Title: Proteome of an oxaborole-resistant Pseudomonas aeruginosa mutant (mutant 9) compared with its wild-type parent

Oxaboroles are boron-containing antimicrobials, several of which inhibit leucyl-tRNA synthetase. Whole-cell proteomes of a P. aeruginosa PA14 mutant selected for oxaborole resistance and of the wild type were compared after growth in LB to early stationary phase. Gene names follow the PAO1 reference proteome used for identification.

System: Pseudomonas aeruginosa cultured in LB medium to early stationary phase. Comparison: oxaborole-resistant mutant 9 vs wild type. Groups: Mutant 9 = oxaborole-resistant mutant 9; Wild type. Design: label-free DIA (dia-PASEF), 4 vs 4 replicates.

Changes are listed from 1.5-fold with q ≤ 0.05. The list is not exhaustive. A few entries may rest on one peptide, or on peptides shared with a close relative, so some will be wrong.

Of 2773 proteins compared, 4 were higher and none lower in “Mutant 9” than in “Wild type”.

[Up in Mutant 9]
Symbol	Name	Fold change
oprM	Outer membrane protein OprM	2.8×
mexB	Multidrug resistance protein MexB	2.5×
mexA	Multidrug resistance protein MexA	2.5×

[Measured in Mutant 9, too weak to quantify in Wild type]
Gene	Name	Replicates detected
PA0697	DNA repair protein	4/4

The three parts of the MexAB-OprM multidrug efflux pump are increased, together with a DNA repair protein detected only in the mutant. Overproduction of this pump may contribute to resistance in this mutant.